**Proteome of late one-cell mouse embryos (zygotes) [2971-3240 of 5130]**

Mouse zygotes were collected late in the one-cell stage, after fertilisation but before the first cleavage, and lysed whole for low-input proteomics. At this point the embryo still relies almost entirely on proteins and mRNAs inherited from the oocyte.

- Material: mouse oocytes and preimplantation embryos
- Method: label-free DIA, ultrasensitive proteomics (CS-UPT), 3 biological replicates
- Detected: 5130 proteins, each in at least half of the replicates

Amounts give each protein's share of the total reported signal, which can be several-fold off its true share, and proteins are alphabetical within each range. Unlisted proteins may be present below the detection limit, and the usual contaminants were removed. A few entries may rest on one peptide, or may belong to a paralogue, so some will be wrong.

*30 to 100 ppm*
Aak1; Adprs; Ago2; Agpat2; Akap10; Aldh1b1; Alg1; Alg13; Ankrd27; Ap3m1; Arfgef2; Arfip2; Atg14.
Bax; Baz1b; Bcl2l13; Bclaf1; Becn1; Brd4; Calu; Capg; Ccdc9; Ccdc97; Cdca8; Chmp3; Chmp7.
Cnpy2; Coq3; Coq7; Cpeb1; Crls1; Cyp46a1; D7Ertd443e; Dbi; Dgat1; Dhx29; Dhx36; Drosha; Efcab14.
Endog; Epb41; Exosc6; Exosc9; Farp1; Fbxw11; Flcn; Flot1; Gcdh; Ggact; Ggps1; Gosr1; H2bc26/H2bu2.
Hagh; Haus1; Hif1an; Hist2h2aa1; Hmgb3; Hpcal1; Hsf2bp; Il1rap; Ilf2; Impdh1; Incenp; Irf3; Lama2.
Lap3; Lman2l; Lpcat4; Lpgat1; Maea; Map1b; Map4k4; Mctp2; Med22; Mfn2; Mllt10; Mpdu1; Mrpl27.
Mrpl37; Mrtfb; Myh14; Nagk; Ncoa6; Ndufb7; Nt5c3b; Ntpcr; Nubp2; Nup210; Oog2; Osbpl11; Oser1.
Pbk; Pcyox1l; Pcyt1b; Pde12; Pde6d; Pet117; Phf13; Pigk; Pih1d1; Pik3ca; Piwil1; Pofut2; Pole4.
Polr1c; Ppef1; Praf2; Prkar1b; Prkar2a; Ptges2; Pym1; Qrich1; Rab23; Rassf5; Rbbp9; Rnps1; Rtf1.
Satb1; Sergef; Sf1; Shb; Slc12a2; Slc7a11; Smg8; Snf8; Snrpb2; Spns1; Spp2; Sptlc1; Srp14.
Srsf5; Stard7; Tbc1d23; Tdrd7; Tdrp; Tmcc3; Tmed3; Tmem165; Tmub1; Tpm1; Trappc2; Trappc9; Triobp.
Trnt1; Ttl; Ubap2l; Usp16; Usp39; Vps13c; Vti1a; Washc1; Wdr33; Wdsub1; Wrn; Xrcc1; Yme1l1.
Ypel5; Zbtb18.

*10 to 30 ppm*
Abl2; Acad8; Acot1; Anxa2; Aprt; Atp11c; Atrx; Birc6; C1qbp; Casc3; Cdip1; Cds2; Celf2; Clcn7; Clip1; Coa3; Col6a5; Col6a6; Commd3; Cyb561d2; Dab2; Dcaf7; Dda1; Dhrs3; Dock1; Dtnbp1; Dvl2; Eif2d.
Eif4g3; Eml4; Ezr; Fam13c; Fam234a; Galk2; Gemin7; Gga2; Gnb1; Gphn; Gtf2a1; Gtf2a1l; Gulo; H2bc1; Hccs; Herc4; Hirip3; Hmgn5; Hspbap1; Ilf3; IntS13; Jag1; Klhl18; Klhl8; Maco1; Mcee; Mdp1; Med24.
Mib1; Mob1b/Mob1a; Mrpl11; mt-Co3; Mtmr3; Mtres1; Mybbp1a; Naca; Ndufaf2; Nsdhl; Optn; Otud5; Otud6b; P01644 (Ig kappa chain V-V region HP R16.7); Papss1; Pkp1; Plpp3; Polr2f; Prrc2a; Psap; Q9D9H8 (Mitochondrial protein C2orf69 homolog); Rab4a; Rab5if; Rad21; Rap2b; Rbmx; Rnf24; Rps6ka6.
Rragd; Rwdd1; Sdhaf3; Siah1b; Sirt4; Slc25a11; Slc25a48; Slc38a10; Smn1; Spc24; Srrm1; Tbc1d17; Them4; Timm23; Tpm2; Trim36; Tut1; Tyw1; U2af1; Ubr2; Usp37; Wdr11; Wdr20; Xpnpep3; Yif1b; Ykt6; Znf207; Zswim3.